Title: Formyl-CoA transferase (BP1305) in Bordetella pertussis

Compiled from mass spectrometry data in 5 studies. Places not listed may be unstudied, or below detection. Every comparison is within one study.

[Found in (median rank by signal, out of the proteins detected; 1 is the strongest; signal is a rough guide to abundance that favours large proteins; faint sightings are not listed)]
- cultured cells  rank 580 of 1500 (4 studies, 150 to 960)

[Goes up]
- Bordetella pertussis Tohama I cells from batch bioreactor cultures in chemically defined Stainer-Scholte-derived medium | 18 h 45 min vs 12 h of batch culture | 1.6-fold (n=3)
- Bordetella pertussis Tohama I cells grown in Stainer-Scholte medium | 50 mM MgSO4 modulating conditions vs non-modulating conditions, in wild type | 3.3-fold (n=5)

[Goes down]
- Bordetella pertussis Tohama I cultured in Steiner-Scholte medium | hfq deletion vs wild type, both in iron-replete medium | 2.2-fold (n=4)
- Bordetella pertussis Tohama I cultured in Steiner-Scholte medium | iron-depleted vs iron-replete medium, wild type | 5.2-fold (n=4)
- Bordetella pertussis Tohama I cultured in Steiner-Scholte medium | iron-depleted vs iron-replete medium, hfq mutant | 1.9-fold (n=4)